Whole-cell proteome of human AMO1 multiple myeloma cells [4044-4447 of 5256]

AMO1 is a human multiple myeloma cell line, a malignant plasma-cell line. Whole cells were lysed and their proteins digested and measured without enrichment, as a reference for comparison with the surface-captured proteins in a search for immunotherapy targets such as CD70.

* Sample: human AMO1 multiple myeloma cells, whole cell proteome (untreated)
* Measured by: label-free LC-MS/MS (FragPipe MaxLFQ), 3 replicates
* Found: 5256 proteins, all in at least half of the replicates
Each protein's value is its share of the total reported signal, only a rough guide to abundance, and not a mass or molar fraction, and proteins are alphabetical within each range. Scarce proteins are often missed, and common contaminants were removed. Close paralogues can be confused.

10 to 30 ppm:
* AP2-associated protein kinase 1 (AAK1) [Q2M2I8]
* ATP-binding cassette sub-family B member 6 (ABCB6) [Q9NP58]
* ATP-binding cassette sub-family C member 4 (ABCC4) [O15439]
* ATP-binding cassette sub-family D member 1 (ABCD1) [P33897]
* Phosphatidylserine lipase ABHD16A (ABHD16A) [O95870]
* Long-chain-fatty-acid--CoA ligase 5 (ACSL5) [Q9ULC5]
* Acetyl-coenzyme A synthetase, cytoplasmic (ACSS2) [Q9NR19]
* Actin-related protein 5 (ACTR5) [Q9H9F9]
* ATPase family gene 2 protein homolog B (AFG2B) [Q9BVQ7]
* Adenylate kinase isoenzyme 6 (AK6) [Q9Y3D8]
* A-kinase anchor protein 1, mitochondrial (AKAP1) [Q92667]
* RAC-alpha serine/threonine-protein kinase (AKT1) [P31749]
* RAC-beta serine/threonine-protein kinase (AKT2) [P31751]
* GDP-Man:Man(3)GlcNAc(2)-PP-Dol alpha-1,2-mannosyltransferase (ALG11) [Q2TAA5]
* Dolichyl pyrophosphate Man9GlcNAc2 alpha-1,3-glucosyltransferase (ALG6) [Q9Y672]
* Anaphase-promoting complex subunit 13 (ANAPC13) [Q9BS18]
* Ankyrin repeat domain-containing protein 13A (ANKRD13A) [Q8IZ07]
* Ankyrin repeat and SAM domain-containing protein 1A (ANKS1A) [Q92625]
* AP-1 complex subunit sigma-1A (AP1S1) [P61966]
* DNA dC->dU-editing enzyme APOBEC-3F (APOBEC3F) [Q8IUX4]
* Cotranscriptional regulator ARB2A (ARB2A) [Q8WUF8]
* ADP-ribosylation factor-related protein 1 (ARFRP1) [Q13795]
* AT-rich interactive domain-containing protein 1B (ARID1B) [Q8NFD5]
* E3 ubiquitin-protein ligase ARIH1 (ARIH1) [Q9Y4X5]
* ADP-ribosylation factor-like protein 2 (ARL2) [P36404]
* Armadillo-like helical domain-containing protein 3 (ARMH3) [Q5T2E6]
* Activating signal cointegrator 1 complex subunit 1 (ASCC1) [Q8N9N2]
* Autophagy-related protein 2 homolog B (ATG2B) [Q96BY7]
* Autophagy protein 5 (ATG5) [Q9H1Y0]
* Autophagy-related protein 9A (ATG9A) [Q7Z3C6]
* Calcium-transporting ATPase type 2C member 1 (ATP2C1) [P98194]
* V-type proton ATPase 116 kDa subunit a 2 (ATP6V0A2) [Q9Y487]
* Late secretory pathway protein AVL9 homolog (AVL9) [Q8NBF6]
* Beta-1,4-glucuronyltransferase 1 (B4GAT1) [O43505]
* BAG family molecular chaperone regulator 4 (BAG4) [O95429]
* Bromodomain adjacent to zinc finger domain protein 2A (BAZ2A) [Q9UIF9]
* Beclin-1 (BECN1) [Q14457]
* Tyrosine-protein kinase BTK (BTK) [Q06187]
* UPF0696 protein C11orf68 (C11orf68) [Q9H3H3]
* Calcium-binding and coiled-coil domain-containing protein 1 (CALCOCO1) [Q9P1Z2]
* Peripheral plasma membrane protein CASK (CASK) [O14936]
* Caspase-1 (CASP1) [P29466]
* Coiled-coil and C2 domain-containing protein 1A (CC2D1A) [Q6P1N0]
* Coiled-coil domain-containing protein 137 (CCDC137) [Q6PK04]
* Coiled-coil domain-containing protein 28A (CCDC28A) [Q8IWP9]
* Thyroid transcription factor 1-associated protein 26 (CCDC59) [Q9P031]
* Coiled-coil domain-containing protein 6 (CCDC6) [Q16204]
* Coiled-coil domain-containing protein 93 (CCDC93) [Q567U6]
* Vacuolar fusion protein CCZ1 homolog B (CCZ1B) [P86790]
* Cyclin-dependent kinase 2-associated protein 1 (CDK2AP1) [O14519]
* Mitochondrial tRNA methylthiotransferase CDK5RAP1 (CDK5RAP1) [Q96SZ6]
* Cyclin-dependent kinase 7 (CDK7) [P50613]
* Cyclin-dependent kinase inhibitor 1 (CDKN1A) [P38936]
* Chromodomain-helicase-DNA-binding protein 1 (CHD1) [O14646]
* Chromodomain-helicase-DNA-binding protein 1-like (CHD1L) [Q86WJ1]
* Chromodomain-helicase-DNA-binding protein 8 (CHD8) [Q9HCK8]
* Chondroitin sulfate synthase 2 (CHPF) [Q8IZ52]
* Carbohydrate sulfotransferase 12 (CHST12) [Q9NRB3]
* Chondroitin sulfate synthase 1 (CHSY1) [Q86X52]
* CLIP-associating protein 1 (CLASP1) [Q7Z460]
* CLK4-associating serine/arginine rich protein (CLASRP) [Q8N2M8]
* H(+)/Cl(-) exchange transporter 7 (CLCN7) [P51798]
* CAP-Gly domain-containing linker protein 1 (CLIP1) [P30622]
* Ceroid-lipofuscinosis neuronal protein 6 (CLN6) [Q9NWW5]
* Polyribonucleotide 5'-hydroxyl-kinase Clp1 (CLP1) [Q92989]
* CCR4-NOT transcription complex subunit 11 (CNOT11) [Q9UKZ1]
* Conserved oligomeric Golgi complex subunit 8 (COG8) [Q96MW5]
* COMM domain-containing protein 5 (COMMD5) [Q9GZQ3]
* Ubiquinone biosynthesis monooxygenase COQ6, mitochondrial (COQ6) [Q9Y2Z9]
* NADPH-dependent 3-demethoxyubiquinone 3-hydroxylase, mitochondrial (COQ7) [Q99807]
* Heme A synthase COX15 (COX15) [Q7KZN9]
* Cleavage and polyadenylation specificity factor subunit 4 (CPSF4) [O95639]
* Quinone oxidoreductase-like protein 1 (CRYZL1) [O95825]
* Chondroitin sulfate N-acetylgalactosaminyltransferase 2 (CSGALNACT2) [Q8N6G5]
* CTD small phosphatase-like protein 2 (CTDSPL2) [Q05D32]
* Cytochrome b-245 chaperone 1 (CYBC1) [Q9BQA9]
* Cytoplasmic FMR1-interacting protein 1 (CYFIP1) [Q7L576]
* Ubiquitin carboxyl-terminal hydrolase CYLD (CYLD) [Q9NQC7]
* Dystroglycan 1 (DAG1) [Q14118]
* DCN1-like protein 5 (DCUN1D5) [Q9BTE7]
* ATP-dependent DNA helicase DDX31 (DDX31) [Q9H8H2]
* Probable ATP-dependent RNA helicase DDX56 (DDX56) [Q9NY93]
* Probable ATP-dependent RNA helicase DDX59 (DDX59) [Q5T1V6]
* C-myc promoter-binding protein (DENND4A) [Q7Z401]
* DENN domain-containing protein 4C (DENND4C) [Q5VZ89]
* Diacylglycerol kinase epsilon (DGKE) [P52429]
* Delta(24)-sterol reductase (DHCR24) [Q15392]
* Dihydroorotate dehydrogenase (quinone), mitochondrial (DHODH) [Q02127]
* Dehydrogenase/reductase SDR family member 4 (DHRS4) [Q9BTZ2]
* Dehydrogenase/reductase SDR family member 7B (DHRS7B) [Q6IAN0]
* Probable ATP-dependent RNA helicase DHX40 (DHX40) [Q8IX18]
* Endoribonuclease Dicer (DICER1) [Q9UPY3]
* Dedicator of cytokinesis protein 11 (DOCK11) [Q5JSL3]
* 2-(3-amino-3-carboxypropyl)histidine synthase subunit 2 (DPH2) [Q9BQC3]
* Dihydropyrimidine dehydrogenase [NADP(+)] (DPYD) [Q12882]
* Transcription factor E2F4 (E2F4) [Q16254]
* Nondiscriminating glutamyl-tRNA synthetase EARS2, mitochondrial (EARS2) [Q5JPH6]
* EEF1A lysine methyltransferase 4 (EEF1AKMT4) [P0DPD7]
* EH domain-binding protein 1-like protein 1 (EHBP1L1) [Q8N3D4]
* Eukaryotic translation initiation factor 4E transporter (EIF4ENIF1) [Q9NRA8]
* Eukaryotic translation initiation factor 4 gamma 3 (EIF4G3) [O43432]
* RNA polymerase II elongation factor ELL (ELL) [P55199]
* ELMO domain-containing protein 2 (ELMOD2) [Q8IZ81]
* Transcription elongation factor 1 homolog (ELOF1) [P60002]
* Endonuclease G, mitochondrial (ENDOG) [Q14249]
* Epsin-2 (EPN2) [O95208]
* General transcription and DNA repair factor IIH helicase subunit XPD (ERCC2) [P18074]
* General transcription and DNA repair factor IIH helicase/translocase subunit XPB (ERCC3) [P19447]
* Exocyst complex component 2 (EXOC2) [Q96KP1]
* Protein FAM118B (FAM118B) [Q9BPY3]
* F-box only protein 3 (FBXO3) [Q9UK99]
* F-box only protein 30 (FBXO30) [Q8TB52]
* F-box only protein 38 (FBXO38) [Q6PIJ6]
* IgG receptor FcRn large subunit p51 (FCGRT) [P55899]
* Forkhead box protein J2 (FOXJ2) [Q9P0K8]
* Forkhead box protein J3 (FOXJ3) [Q9UPW0]
* FERM domain-containing protein 8 (FRMD8) [Q9BZ67]
* 40S small subunit processome assembly factor 1 (FSAF1) [Q8NDD1]
* Tissue alpha-L-fucosidase (FUCA1) [P04066]
* GRB2-associated-binding protein 1 (GAB1) [Q13480]
* Cyclin-G-associated kinase (GAK) [O14976]
* Growth arrest-specific protein 7 (GAS7) [O60861]
* Gem-associated protein 4 (GEMIN4) [P57678]
* ADP-ribosylation factor-binding protein GGA2 (GGA2) [Q9UJY4]
* mRNA export factor GLE1 (GLE1) [Q53GS7]
* Glomulin (GLMN) [Q92990]
* Glycosyltransferase 8 domain-containing protein 1 (GLT8D1) [Q68CQ7]
* Glia maturation factor beta (GMFB) [P60983]
* GMP reductase 2 (GMPR2) [Q9P2T1]
* Guanine nucleotide-binding protein subunit beta-like protein 1 (GNB1L) [Q9BYB4]
* Glucosamine-6-phosphate deaminase 2 (GNPDA2) [Q8TDQ7]
* N-acetylglucosamine-1-phosphotransferase subunit gamma (GNPTG) [Q9UJJ9]
* G patch domain-containing protein 1 (GPATCH1) [Q9BRR8]
* Lysosomal cholesterol signaling protein (GPR155) [Q7Z3F1]
* Genetic suppressor element 1 (GSE1) [Q14687]
* Glycogen synthase kinase-3 alpha (GSK3A) [P49840]
* Glycogen synthase kinase-3 beta (GSK3B) [P49841]
* General transcription factor IIH subunit 1 (GTF2H1) [P32780]
* General transcription factor IIH subunit 2 (GTF2H2) [Q13888]
* General transcription factor IIH subunit 3 (GTF2H3) [Q13889]
* GTP-binding protein 10 (GTPBP10) [A4D1E9]
* Putative GTP-binding protein 6 (GTPBP6) [O43824]
* HEAT repeat-containing protein 5B (HEATR5B) [Q9P2D3]
* E3 ubiquitin-protein ligase HECTD3 (HECTD3) [Q5T447]
* Huntingtin-interacting protein 1 (HIP1) [O00291]
* Huntingtin-interacting protein 1-related protein (HIP1R) [O75146]
* Protein HTATIP2 (HTATIP2) [Q9BUP3]
* Interferon-induced helicase C domain-containing protein 1 (IFIH1) [Q9BYX4]
* Interferon alpha/beta receptor 1 (IFNAR1) [P17181]
* Intraflagellar transport protein 20 homolog (IFT20) [Q8IY31]
* Inhibitor of nuclear factor kappa-B kinase subunit beta (IKBKB) [O14920]
* Inhibin beta E chain (INHBE) [P58166]
* Phosphatidylinositol 3,4,5-trisphosphate 5-phosphatase 2 (INPPL1) [O15357]
* Integrator complex subunit 1 (INTS1) [Q8N201]
* Integrator complex subunit 10 (INTS10) [Q9NVR2]
* Interleukin-1 receptor-associated kinase 4 (IRAK4) [Q9NWZ3]
* Potassium voltage-gated channel subfamily A member 3 (KCNA3) [P22001]
* Lysine-specific demethylase 4B (KDM4B) [O94953]
* Lysine-specific demethylase 5C (KDM5C) [P41229]
* Protein KHNYN (KHNYN) [O15037]
* Kinesin-like protein KIF11 (KIF11) [P52732]
* KIF-binding protein (KIFBP) [Q96EK5]
* Kinesin light chain 2 (KLC2) [Q9H0B6]
* Krev interaction trapped protein 1 (KRIT1) [O00522]
* Leukocyte-associated immunoglobulin-like receptor 1 (LAIR1) [Q6GTX8]
* Ragulator complex protein LAMTOR4 (LAMTOR4) [Q0VGL1]
* LanC-like protein 2 (LANCL2) [Q9NS86]
* Linker for activation of T-cells family member 2 (LAT2) [Q9GZY6]
* Lymphocyte cytosolic protein 2 (LCP2) [Q13094]
* Phospholysine phosphohistidine inorganic pyrophosphate phosphatase (LHPP) [Q9H008]
* G-protein coupled receptor-associated protein LMBRD2 (LMBRD2) [Q68DH5]
* Lipase maturation factor 2 (LMF2) [Q9BU23]
* Ligand-dependent nuclear receptor-interacting factor 1 (LRIF1) [Q5T3J3]
* Leucine-rich repeat-containing protein 20 (LRRC20) [Q8TCA0]
* LYR motif-containing protein 4 (LYRM4) [Q9HD34]
* Mitotic spindle assembly checkpoint protein MAD2A (MAD2L1) [Q13257]
* MAP7 domain-containing protein 3 (MAP7D3) [Q8IWC1]
* Mitogen-activated protein kinase 3 (MAPK3) [P27361]
* Mitogen-activated protein kinase 9 (MAPK9) [P45984]
* MAP kinase-activated protein kinase 3 (MAPKAPK3) [Q16644]
* Serine/threonine-protein kinase MARK2 (MARK2) [Q7KZI7]
* Membrane-bound acylglycerophosphatidylinositol O-acyltransferase MBOAT7 (MBOAT7) [Q96N66]
* Microspherule protein 1 (MCRS1) [Q96EZ8]
* Calcium uniporter protein, mitochondrial (MCU) [Q8NE86]
* Magnesium-dependent phosphatase 1 (MDP1) [Q86V88]
* Mediator of RNA polymerase II transcription subunit 14 (MED14) [O60244]
* Mediator of RNA polymerase II transcription subunit 17 (MED17) [Q9NVC6]
* Mediator of RNA polymerase II transcription subunit 23 (MED23) [Q9ULK4]
* Mediator of RNA polymerase II transcription subunit 24 (MED24) [O75448]
* 12S rRNA N(4)-cytidine methyltransferase METTL15 (METTL15) [A6NJ78]
* Methyltransferase-like 26 (METTL26) [Q96S19]
* Mitofusin-1 (MFN1) [Q8IWA4]
* E3 ubiquitin-protein ligase MGRN1 (MGRN1) [O60291]
* Ubiquitin carboxyl-terminal hydrolase MINDY-1 (MINDY1) [Q8N5J2]
* Myeloid leukemia factor 2 (MLF2) [Q15773]
* Meiotic nuclear division protein 1 homolog (MND1) [Q9BWT6]
* MOB-like protein phocein (MOB4) [Q9Y3A3]
* Mitochondrial pyruvate carrier 1 (MPC1) [Q9Y5U8]
* Large ribosomal subunit protein bL33m (MRPL33) [O75394]
* Protein misato homolog 1 (MSTO1) [Q9BUK6]
* Mitochondrial fission regulator 1-like (MTFR1L) [Q9H019]
* Phosphatidylinositol-3,5-bisphosphate 3-phosphatase MTMR2 (MTMR2) [Q13614]
* Mitochondrial translation release factor in rescue (MTRFR) [Q9H3J6]
* Methionine synthase reductase (MTRR) [Q9UBK8]
* Mevalonate kinase (MVK) [Q03426]
* Myosin regulatory light chain 12B (MYL12B) [O14950]
* Unconventional myosin-If (MYO1F) [O00160]
* Unconventional myosin-Va (MYO5A) [Q9Y4I1]
* Unconventional myosin-IXb (MYO9B) [Q13459]
* NEDD4-binding protein 1 (N4BP1) [O75113]
* N-alpha-acetyltransferase 35, NatC auxiliary subunit (NAA35) [Q5VZE5]
* Neurochondrin (NCDN) [Q9UBB6]
* Neutral cholesterol ester hydrolase 1 (NCEH1) [Q6PIU2]
* Nuclear receptor coactivator 6 (NCOA6) [Q14686]
* Complex I intermediate-associated protein 30, mitochondrial (NDUFAF1) [Q9Y375]
* NADH dehydrogenase [ubiquinone] 1 subunit C1, mitochondrial (NDUFC1) [O43677]
* E3 ubiquitin-protein ligase NEDD4 (NEDD4) [P46934]
* Transcriptional repressor NF-X1 (NFX1) [Q12986]
* NK-tumor recognition protein (NKTR) [P30414]
* Nucleoside diphosphate kinase 6 (NME6) [O75414]
* Nuclear receptor subfamily 2 group C member 2 (NR2C2) [P49116]
* Non-structural maintenance of chromosomes element 1 homolog (NSMCE1) [Q8WV22]
* Cancer-related nucleoside-triphosphatase (NTPCR) [Q9BSD7]
* Mitochondrial coenzyme A diphosphatase NUDT8 (NUDT8) [Q8WV74]
* 2'-5'-oligoadenylate synthase 2 (OAS2) [P29728]
* 5-oxoprolinase (OPLAH) [O14841]
* Origin recognition complex subunit 5 (ORC5) [O43913]
* Oxysterol-binding protein-related protein 11 (OSBPL11) [Q9BXB4]
* Oxysterol-binding protein-related protein 9 (OSBPL9) [Q96SU4]
* Mitochondrial inner membrane protein OXA1L (OXA1L) [Q15070]
* P2X purinoceptor 4 (P2RX4) [Q99571]
* Prolyl 3-hydroxylase 1 (P3H1) [Q32P28]
* Protein kinase C and casein kinase substrate in neurons protein 3 (PACSIN3) [Q9UKS6]
* Paladin (PALD1) [Q9ULE6]
* PAN2-PAN3 deadenylation complex catalytic subunit PAN2 (PAN2) [Q504Q3]
* Bifunctional 3'-phosphoadenosine 5'-phosphosulfate synthase 2 (PAPSS2) [O95340]
* Protein mono-ADP-ribosyltransferase PARP4 (PARP4) [Q9UKK3]
* Protein PAT1 homolog 1 (PATL1) [Q86TB9]
* Pre-B-cell leukemia transcription factor 2 (PBX2) [P40425]
* [Pyruvate dehydrogenase (acetyl-transferring)] kinase isozyme 3, mitochondrial (PDK3) [Q15120]
* Peroxisomal targeting signal 1 receptor (PEX5) [P50542]
* Phosphorylase b kinase regulatory subunit alpha, liver isoform (PHKA2) [P46019]
* Phosphorylase b kinase gamma catalytic chain, liver/testis isoform (PHKG2) [P15735]
* PHD and RING finger domain-containing protein 1 (PHRF1) [Q9P1Y6]
* Phosphatidylinositol 4-kinase type 2-alpha (PI4K2A) [Q9BTU6]
* Phosphatidylinositol 4-kinase beta (PI4KB) [Q9UBF8]
* Phosphatidylinositol 3-kinase catalytic subunit type 3 (PIK3C3) [Q8NEB9]
* Phosphoinositide 3-kinase regulatory subunit 4 (PIK3R4) [Q99570]
* Pirin (PIR) [O00625]
* Homeobox protein PKNOX1 (PKNOX1) [P55347]
* Lysosomal phospholipase A and acyltransferase (PLA2G15) [Q8NCC3]
* 1-phosphatidylinositol 4,5-bisphosphate phosphodiesterase gamma-1 (PLCG1) [P19174]
* Inactive phospholipase C-like protein 2 (PLCL2) [Q9UPR0]
* Procollagen-lysine,2-oxoglutarate 5-dioxygenase 1 (PLOD1) [Q02809]
* Plexin-A1 (PLXNA1) [Q9UIW2]
* Plexin-C1 (PLXNC1) [O60486]
* Patatin-like phospholipase domain-containing protein 6 (PNPLA6) [Q8IY17]
* DNA polymerase alpha catalytic subunit (POLA1) [P09884]
* DNA polymerase delta subunit 2 (POLD2) [P49005]
* DNA polymerase subunit gamma-1 (POLG) [P54098]
* DNA-directed RNA polymerase III subunit RPC2 (POLR3B) [Q9NW08]
* Liprin-beta-2 (PPFIBP2) [Q8ND30]
* Inositol hexakisphosphate and diphosphoinositol-pentakisphosphate kinase 2 (PPIP5K2) [O43314]
* Protein phosphatase 1H (PPM1H) [Q9ULR3]
* Serine/threonine-protein phosphatase 4 regulatory subunit 1 (PPP4R1) [Q8TF05]
* 5'-AMP-activated protein kinase subunit gamma-1 (PRKAG1) [P54619]
* Mitochondrial ribonuclease P catalytic subunit (PRORP) [O15091]
* Pre-mRNA-splicing factor 18 (PRPF18) [Q99633]
* Proteasome activator complex subunit 4 (PSME4) [Q14997]
* Phosphatidylserine synthase 1 (PTDSS1) [P48651]
* Protein tyrosine phosphatase type IVA 1 (PTP4A1) [Q93096]
* Tyrosine-protein phosphatase non-receptor type 2 (PTPN2) [P17706]
* PX domain-containing protein kinase-like protein (PXK) [Q7Z7A4]
* Ras-related protein Rab-3D (RAB3D) [O95716]
* Rab GTPase-activating protein 1 (RABGAP1) [Q9Y3P9]
* Rab-like protein 6 (RABL6) [Q3YEC7]
* Rac GTPase-activating protein 1 (RACGAP1) [Q9H0H5]
* Cell cycle checkpoint protein RAD17 (RAD17) [O75943]
* Ras-related protein Rap-2c (RAP2C) [Q9Y3L5]
* Ras association domain-containing protein 5 (RASSF5) [Q8WWW0]
* RanBP-type and C3HC4-type zinc finger-containing protein 1 (RBCK1) [Q9BYM8]
* RNA-binding protein 45 (RBM45) [Q8IUH3]
* RNA-binding protein 6 (RBM6) [P78332]
* RNA-binding protein 7 (RBM7) [Q9Y580]
* Retinol dehydrogenase 11 (RDH11) [Q8TC12]
* N-acylglucosamine 2-epimerase (RENBP) [P51606]
* Replication factor C subunit 3 (RFC3) [P40938]
* Raftlin (RFTN1) [Q14699]
* DNA-binding protein RFXANK (RFXANK) [O14593]
* Regulator of G-protein signaling 14 (RGS14) [O43566]
* Rapamycin-insensitive companion of mTOR (RICTOR) [Q6R327]
* Telomere-associated protein RIF1 (RIF1) [Q5UIP0]
* Ribosomal oxygenase 1 (RIOX1) [Q9H6W3]
* Regulator of MON1-CCZ1 complex (RMC1) [Q96DM3]
* Ribonuclease H1 (RNASEH1) [O60930]
* E3 ubiquitin-protein ligase RNF126 (RNF126) [Q9BV68]
* mRNA-capping enzyme (RNGTT) [O60942]
* Rho-associated protein kinase 2 (ROCK2) [O75116]
* Regulatory-associated protein of mTOR (RPTOR) [Q8N122]
* Runt-related transcription factor 3 (RUNX3) [Q13761]
* Sterile alpha motif domain-containing protein 9-like (SAMD9L) [Q8IVG5]
* Myotubularin-related protein 5 (SBF1) [O95248]
* Protein SCO2 homolog, mitochondrial (SCO2) [O43819]
* N-terminal kinase-like protein (SCYL1) [Q96KG9]
* Sentrin-specific protease 1 (SENP1) [Q9P0U3]
* Selenide, water dikinase 2 (SEPHS2) [Q99611]
* Solute carrier family 12 member 2 (SLC12A2) [P55011]
* Solute carrier family 12 member 9 (SLC12A9) [Q9BXP2]
* Solute carrier family 26 member 6 (SLC26A6) [Q9BXS9]
* Long-chain fatty acid transport protein 2 (SLC27A2) [O14975]
* Long-chain fatty acid transport protein 4 (SLC27A4) [Q6P1M0]
* Zinc transporter 7 (SLC30A7) [Q8NEW0]
* Adenosine 3'-phospho 5'-phosphosulfate transporter 1 (SLC35B2) [Q8TB61]
* Solute carrier family 35 member E1 (SLC35E1) [Q96K37]
* Sodium-coupled neutral amino acid symporter 1 (SLC38A1) [Q9H2H9]
* Metal cation symporter ZIP14 (SLC39A14) [Q15043]
* SWI/SNF-related matrix-associated actin-dependent regulator of chromatin subfamily A containing DEAD/H box 1 (SMARCAD1) [Q9H4L7]
* Structural maintenance of chromosomes protein 5 (SMC5) [Q8IY18]
* Spastin (SPAST) [Q9UBP0]
* Spermatogenesis-associated protein 20 (SPATA20) [Q8TB22]
* Kinetochore protein Spc25 (SPC25) [Q9HBM1]
* Msx2-interacting protein (SPEN) [Q96T58]
* Serine palmitoyltransferase 1 (SPTLC1) [O15269]
* Serine palmitoyltransferase 2 (SPTLC2) [O15270]
* Serum response factor-binding protein 1 (SRFBP1) [Q8NEF9]
* SLIT-ROBO Rho GTPase-activating protein 2 (SRGAP2) [O75044]
* STING ER exit protein (STEEP1) [Q9H5V9]
* Serine/threonine-protein kinase 11-interacting protein (STK11IP) [Q8N1F8]
* Serine/threonine-protein kinase 17B (STK17B) [O94768]
* Serine/threonine-protein kinase 38 (STK38) [Q15208]
* Serine/threonine-protein kinase 38-like (STK38L) [Q9Y2H1]
* Syntaxin-17 (STX17) [P56962]
* Syntaxin-3 (STX3) [Q13277]
* Sin3 histone deacetylase corepressor complex component SDS3 (SUDS3) [Q9H7L9]
* Surfeit locus protein 1 (SURF1) [Q15526]
* Small VCP/p97-interacting protein (SVIP) [Q8NHG7]
* Nesprin-2 (SYNE2) [Q8WXH0]
* Synergin gamma (SYNRG) [Q9UMZ2]
* Transforming acidic coiled-coil-containing protein 1 (TACC1) [O75410]
* Transcription initiation factor TFIID subunit 4 (TAF4) [O00268]
* Transcription initiation factor TFIID subunit 8 (TAF8) [Q7Z7C8]
* Transcription initiation factor TFIID subunit 9 (TAF9) [Q16594]
* Threonine--tRNA ligase 2, cytoplasmic (TARS3) [A2RTX5]
* TBC1 domain family member 10B (TBC1D10B) [Q4KMP7]
* F-box-like/WD repeat-containing protein TBL1X (TBL1X) [O60907]
* Dimethyladenosine transferase 1, mitochondrial (TFB1M) [Q8WVM0]
* Transcription factor Dp-1 (TFDP1) [Q14186]
* Tuftelin-interacting protein 11 (TFIP11) [Q9UBB9]
* Protein THEM6 (THEM6) [Q8WUY1]
* Mitochondrial import inner membrane translocase subunit Tim17-B (TIMM17B) [O60830]
* Transmembrane protein 209 (TMEM209) [Q96SK2]
* Transmembrane protein 65 (TMEM65) [Q6PI78]
* Transmembrane and ubiquitin-like domain-containing protein 1 (TMUB1) [Q9BVT8]
* Trinucleotide repeat-containing gene 6B protein (TNRC6B) [Q9UPQ9]
* Torsin-1A-interacting protein 2 (TOR1AIP2) [Q8NFQ8]
* Protein-tyrosine sulfotransferase 2 (TPST2) [O60704]
* Targeting protein for Xklp2 (TPX2) [Q9ULW0]
* Trafficking protein particle complex subunit 4 (TRAPPC4) [Q9Y296]
* Cdc42-interacting protein 4 (TRIP10) [Q15642]
* Activating signal cointegrator 1 (TRIP4) [Q15650]
* tRNA (guanine(27)-N(2))-dimethyltransferase (TRMT1L) [Q7Z2T5]
* tRNA (guanine(37)-N(1))-methyltransferase (TRMT5) [Q32P41]
* Transformation/transcription domain-associated protein (TRRAP) [Q9Y4A5]
* Pseudouridylate synthase TRUB1 (TRUB1) [Q8WWH5]
* Tetratricopeptide repeat protein 19, mitochondrial (TTC19) [Q6DKK2]
* Tetratricopeptide repeat protein 5 (TTC5) [Q8N0Z6]
* TELO2-interacting protein 1 homolog (TTI1) [O43156]
* Speckle targeted PIP5K1A-regulated poly(A) polymerase (TUT1) [Q9H6E5]
* Thioredoxin domain-containing protein 9 (TXNDC9) [O14530]
* Ubiquitin-associated protein 1 (UBAP1) [Q9NZ09]
* Ubiquitin conjugation factor E4 B (UBE4B) [O95155]
* Ubiquitin-like protein 5 (UBL5) [Q9BZL1]
* Upstream-binding protein 1 (UBP1) [Q9NZI7]
* E3 ubiquitin-protein ligase UBR1 (UBR1) [Q8IWV7]
* Uracil-DNA glycosylase (UNG) [P13051]
* Vesicle transport protein USE1 (USE1) [Q9NZ43]
* Ubiquitin carboxyl-terminal hydrolase 16 (USP16) [Q9Y5T5]
* Ubiquitin carboxyl-terminal hydrolase 24 (USP24) [Q9UPU5]
* Small subunit processome component 20 homolog (UTP20) [O75691]
* U3 small nucleolar RNA-associated protein 25 homolog (UTP25) [Q68CQ4]
* Guanine nucleotide exchange factor VAV2 (VAV2) [P52735]
* Vitamin K epoxide reductase complex subunit 1-like protein 1 (VKORC1L1) [Q8N0U8]
* Intermembrane lipid transfer protein VPS13A (VPS13A) [Q96RL7]
* Vacuolar protein sorting-associated protein 33A (VPS33A) [Q96AX1]
* Syndetin (VPS50) [Q96JG6]
* Tryptophan--tRNA ligase, mitochondrial (WARS2) [Q9UGM6]
* WD repeat and HMG-box DNA-binding protein 1 (WDHD1) [O75717]
* WD repeat-containing protein 91 (WDR91) [A4D1P6]
* WD repeat domain phosphoinositide-interacting protein 2 (WIPI2) [Q9Y4P8]
* Telomerase Cajal body protein 1 (WRAP53) [Q9BUR4]
* E3 ubiquitin-protein ligase XIAP (XIAP) [P98170]
* Protein YIF1B (YIF1B) [Q5BJH7]
* YTH domain-containing family protein 3 (YTHDF3) [Q7Z739]
* Zinc finger and BTB domain-containing protein 14 (ZBTB14) [O43829]
* Zinc finger and BTB domain-containing protein 7B (ZBTB7B) [O15156]
* Zinc finger C2HC domain-containing protein 1A (ZC2HC1A) [Q96GY0]
* Zinc finger CCCH-type antiviral protein 1-like (ZC3HAV1L) [Q96H79]
* Zinc finger TRAF-type-containing protein 1 (ZFTRAF1) [P0DTL6]
* Zinc finger CCCH-type with G patch domain-containing protein (ZGPAT) [Q8N5A5]
* Zinc finger MIZ domain-containing protein 1 (ZMIZ1) [Q9ULJ6]
* Zinc finger protein 217 (ZNF217) [O75362]
* Zinc finger protein 280C (ZNF280C) [Q8ND82]
* Zinc finger protein 346 (ZNF346) [Q9UL40]
* Box C/D snoRNA protein 1 (ZNHIT6) [Q9NWK9]